# SM 42:3;O2

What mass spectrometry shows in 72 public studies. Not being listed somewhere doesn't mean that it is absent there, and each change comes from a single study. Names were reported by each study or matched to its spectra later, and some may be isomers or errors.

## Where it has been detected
blood plasma (Homo sapiens)  10 studies
liver (Mus musculus)  6 studies
blood plasma (Mus musculus)  5 studies
blood serum (Homo sapiens)  3 studies
blood plasma (Rattus norvegicus)  3 studies
left ventricle (Homo sapiens)  2 studies
ear skin (Mus musculus)  2 studies
kidney (Mus musculus)  2 studies
peritoneal macrophages (Mus musculus)  2 studies
bone marrow-derived macrophages (Mus musculus)  2 studies
basal ganglia (Mus musculus)  2 studies
cerebellum (Mus musculus)  2 studies
cerebral cortex (Mus musculus)  2 studies
hippocampus (Mus musculus)  2 studies
hypothalamus (Mus musculus)  2 studies
medulla (Mus musculus)  2 studies
midbrain (Mus musculus)  2 studies
olfactory bulb (Mus musculus)  2 studies
pons (Mus musculus)  2 studies
thalamus (Mus musculus)  2 studies
blood serum (Mus musculus)  2 studies
heart (Mus musculus)  2 studies
blood plasma (Bos taurus)  1 study
follicular fluid (Bos taurus)  1 study
ileum (Canis lupus familiaris)  1 study
duodenum (Canis lupus familiaris)  1 study
17CM98 cells (Canis lupus familiaris)  1 study
Abram cells (Canis lupus familiaris)  1 study
Angus cells (Canis lupus familiaris)  1 study
Bliley cells (Canis lupus familiaris)  1 study
C2 cells (Canis lupus familiaris)  1 study
CML10C2 cells (Canis lupus familiaris)  1 study
CML6M cells (Canis lupus familiaris)  1 study
CMT12 cells (Canis lupus familiaris)  1 study
CMT27 cells (Canis lupus familiaris)  1 study
CTAC cells (Canis lupus familiaris)  1 study
Cindy-HSA cells (Canis lupus familiaris)  1 study
D17 cells (Canis lupus familiaris)  1 study
DH82 cells (Canis lupus familiaris)  1 study
Den-HSA cells (Canis lupus familiaris)  1 study
Gracie cells (Canis lupus familiaris)  1 study
HMPOS cells (Canis lupus familiaris)  1 study
Jones cells (Canis lupus familiaris)  1 study
Kinsey cells (Canis lupus familiaris)  1 study
McKinley cells (Canis lupus familiaris)  1 study
Moresco cells (Canis lupus familiaris)  1 study
Nike cells (Canis lupus familiaris)  1 study
OS24 cells (Canis lupus familiaris)  1 study
OSA8 cells (Canis lupus familiaris)  1 study
PARKS cells (Canis lupus familiaris)  1 study
SB cells (Canis lupus familiaris)  1 study
STSA-1 cells (Canis lupus familiaris)  1 study
Tyler1 cells (Canis lupus familiaris)  1 study
Tyler2 cells (Canis lupus familiaris)  1 study
Yamane cells (Canis lupus familiaris)  1 study
skeletal muscle (Danio rerio)  1 study
HEK293 cells (Homo sapiens)  1 study
MDA-MB-468 cells (Homo sapiens)  1 study
urine (Homo sapiens)  1 study
kidney (Homo sapiens)  1 study
bronchoalveolar lavage fluid (Homo sapiens)  1 study
K562 cells (Homo sapiens)  1 study
CD4+ T cells (Homo sapiens)  1 study
Th17 cells (Homo sapiens)  1 study
breast milk (Homo sapiens)  1 study
subcutaneous adipose tissue (Homo sapiens)  1 study
visceral adipose tissue (Homo sapiens)  1 study
liver (Homo sapiens)  1 study
22Rv1 cells (Homo sapiens)  1 study
A375 cells (Homo sapiens)  1 study
aortic valve (Homo sapiens)  1 study
MIA PaCa-2 cells (Homo sapiens)  1 study
frontal cortex (Homo sapiens)  1 study
blood (Homo sapiens)  1 study
RCC4 cells (Homo sapiens)  1 study
adipocyte spheroids (Homo sapiens)  1 study
white adipose tissue (Homo sapiens)  1 study
C2C12 cells (Mus musculus)  1 study
brain (Mus musculus)  1 study
brown adipose tissue (Mus musculus)  1 study
eye (Mus musculus)  1 study
skeletal muscle (Mus musculus)  1 study
small intestine (Mus musculus)  1 study
testis (Mus musculus)  1 study
white adipose tissue (Mus musculus)  1 study
gastric antrum (Mus musculus)  1 study
gastric corpus (Mus musculus)  1 study
retina (Mus musculus)  1 study
macrophages (Mus musculus)  1 study
lung airways (Mus musculus)  1 study
blood serum (Mus musculus with Toxoplasma gondii)  1 study
inguinal adipose tissue (Mus musculus)  1 study
perigonadal adipose tissue (Mus musculus)  1 study
liver tumor (Mus musculus)  1 study
CD8+ T cells (Mus musculus)  1 study
mPDAC1 cells (Mus musculus)  1 study
pancreatic tumor cancer cells (Mus musculus)  1 study
pancreatic cancer cells (Mus musculus)  1 study
blood serum (Rattus norvegicus)  1 study
hippocampus (Rattus norvegicus)  1 study
gastrocnemius muscle (Rattus norvegicus)  1 study
heart (Rattus norvegicus)  1 study
kidney (Rattus norvegicus)  1 study
lung (Rattus norvegicus)  1 study
liver (Rattus norvegicus)  1 study
brown adipose tissue (Rattus norvegicus)  1 study
white adipose tissue (Rattus norvegicus)  1 study
cultured cells (Trypanosoma brucei brucei)  1 study
optic chiasm (Xenopus laevis)  1 study
optic tectum (Xenopus laevis)  1 study

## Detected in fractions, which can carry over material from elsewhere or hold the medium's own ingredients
blood plasma, HDL (Homo sapiens)  1 study
frontal cortex, extracellular vesicles (Homo sapiens)  1 study
gastric antrum, isolated glands (Mus musculus)  1 study
gastric corpus, isolated glands (Mus musculus)  1 study
endothelial cells, extracellular vesicles (Mus musculus)  1 study
heart, mitochondria (Mus musculus)  1 study
skeletal muscle, mitochondria (Mus musculus)  1 study

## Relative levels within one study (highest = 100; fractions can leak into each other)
Mus musculus: olfactory bulb 100, medulla 73, cerebral cortex 69, cerebellum 53, down to hippocampus 25

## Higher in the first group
fibrotic vs mildly diseased section, in tricuspid aortic valve tissue from female patients with fibro-calcific aortic valve disease: 2.6-fold (n=6)
calcific vs mildly diseased section, in tricuspid aortic valve tissue from female patients with fibro-calcific aortic valve disease: 2.8-fold (n=6)
calcific vs mildly diseased section, in tricuspid aortic valve tissue from male patients with fibro-calcific aortic valve disease: 1.7-fold (n=8)
30 h after C. difficile challenge vs before challenge, in cecal content of cefoperazone-treated adult C57BL/6 mice: 16-fold (n=7)
MMV689028 (0.5 µM, 5 h) vs DMSO, in cultured bloodstream-form Trypanosoma brucei brucei strain 427 cells: 2.2-fold (n=4)
MMV689029 (0.5 µM, 5 h) vs DMSO, in cultured bloodstream-form Trypanosoma brucei brucei strain 427 cells: 1.6-fold (n=4)
Spade vs wild type at 10 weeks, in ear skin of mice at 10 weeks of age: 2.3-fold (n=3)
myriocin vs no myriocin, both on cis unsaturated high-fat diet, in liver of Ldlr-/- mice fed a high-fat diet: 2-fold (n=9)
myriocin vs no myriocin, both on trans unsaturated high-fat diet, in liver of Ldlr-/- mice fed a high-fat diet: 1.6-fold (n=9)
trans vs cis unsaturated high-fat diet, in liver of Ldlr-/- mice fed a high-fat diet: 1.7-fold (n=9)
Fads2 knockout vs wild type, in testis of 8-10 week old male C57BL/6J mice: 2.1-fold (n=3)
minimal change disease vs healthy, in human urine: 1.5-fold (n=10)
focal segmental glomerulosclerosis vs healthy, in human urine: 2.2-fold (n=9)

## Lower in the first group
SCD inhibitor CAY10566 vs vehicle, both on low oleic acid diet, in blood plasma of B16F10 melanoma-bearing C57BL/6 mice: 1.9-fold (n=6)
high-fat diet vs low-fat control diet, after meal, in blood plasma of rats fed a high-fat diet vs blood plasma of rats fed a low-fat control diet: 1.5-fold (n=10)
myriocin vs no myriocin, both on trans-unsaturated high-fat diet, in plasma of Ldlr-/- mice fed a 60% high-fat diet for 16 weeks: 1.8-fold (n=5)
streptozotocin-induced diabetes (16 weeks) vs non-diabetic vehicle, in blood plasma of adult male FVB/NJ mice: 1.9-fold (n=6)
PFOA vs vehicle, in liver of female humanized PPARa mice: 2.4-fold (n=6)
PFOA vs vehicle, in liver of male humanized PPARa mice: 1.6-fold (n=5)
370 µM homocysteine for 48 h vs 100 µM methionine at 0 h, in human MDA-MB-468 breast cancer cells: 1.6-fold (n=4)
alpha-eleostearic acid (50 uM, 24 h) vs vehicle, in TIFM, in mouse pancreatic ductal adenocarcinoma mPDAC1 cells cultured in tumor interstitial fluid medium (TIFM): 1.6-fold (n=3)
tung oil-BSA vs fatty acid-free BSA, cells in TIFM, in mouse mPDAC1 pancreatic cancer cells cultured in TIFM (tumor interstitial fluid medium): 1.8-fold (n=3)

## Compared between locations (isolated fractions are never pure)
cerebellum vs cerebral cortex, both 16 weeks old, in Mus musculus: 1.5-fold higher (n=16)
colon vs ileum, in Canis lupus familiaris: 3-fold lower (n=6)
hippocampus vs cerebral cortex, both 16 weeks old, in Mus musculus: 1.8-fold lower (n=16)
hippocampus vs cerebral cortex, in brain regions of 92-week-old wild-type C57BL/6N mice: 2.4-fold lower (n=16)
liver vs kidney, both saline-treated, in Mus musculus: 2.4-fold lower (n=5)
olfactory bulb vs cerebral cortex, in brain regions of 92-week-old wild-type C57BL/6N mice: 1.5-fold higher (n=15)